# At5g23830 – MD-2-related lipid-recognition domain-containing protein in Arabidopsis thaliana

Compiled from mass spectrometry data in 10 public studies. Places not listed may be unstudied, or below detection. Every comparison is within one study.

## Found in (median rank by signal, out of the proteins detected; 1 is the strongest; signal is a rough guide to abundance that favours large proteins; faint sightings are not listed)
root; rank 400 of 7100 (4 studies, 79 to 440)
whole plant; rank 880 of 4300 (2 studies, 450 to 1300)
shoot; rank 2600 of 6100 (2 studies, 1600 to 3500)

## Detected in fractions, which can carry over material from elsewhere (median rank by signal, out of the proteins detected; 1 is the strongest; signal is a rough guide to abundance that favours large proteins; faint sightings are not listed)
hypocotyl, cytosol; rank 790 of 2900 (1 study)

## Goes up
chromatin-enriched fraction of 5-day-old etiolated Arabidopsis thaliana al6 mutant seedling shoots | jasmonic acid vs control medium | quantified only in al6 JA (n=3)
seedlings of Arabidopsis thaliana Col-0 | 150 mM NaCl for 2 days vs untreated, in Col-0 | 1.6x (n=3)
Arabidopsis thaliana Col-0 plants | carbon starvation vs control with carbon | 1.8x (n=4)
Arabidopsis thaliana Col-0 plants | nitrogen starvation vs control with nitrogen | 3x (n=4)
Arabidopsis thaliana plants | nitrogen starvation vs control with nitrogen, in atg5 knockout | 1.9x (n=4)
Arabidopsis thaliana plants | nitrogen starvation vs control with nitrogen, in atg7 knockout | 1.9x (n=4)

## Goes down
roots of 11-day-old Arabidopsis thaliana seedlings | 10 mM KNO3 vs 1 mM KNO3, in anac mutant | 1.7x (n=3)
whole seedlings of Arabidopsis thaliana Col-0 grown 3 days in the dark | 72 h white light vs 0 h (etiolated) | 1.6x (n=3)
whole seedlings of Arabidopsis thaliana Col-0 grown 3 days in the dark | 96 h white light vs 0 h (etiolated) | 1.9x (n=3)